**Enterococcus faecalis rpmJ, Large ribosomal subunit protein bL36**

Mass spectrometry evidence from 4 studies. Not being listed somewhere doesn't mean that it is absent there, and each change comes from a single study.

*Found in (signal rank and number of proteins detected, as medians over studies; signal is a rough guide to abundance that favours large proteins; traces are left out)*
* biofilm (Proteus mirabilis with Enterococcus faecalis)	no. 260 of 5000 (1 study)
* cultured cells	no. 440 of 1700 (2 studies, 260 to 610)

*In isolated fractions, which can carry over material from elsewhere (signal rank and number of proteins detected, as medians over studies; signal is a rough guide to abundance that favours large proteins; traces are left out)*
* cultured cells, soluble fraction	no. 77 of 1500 (1 study)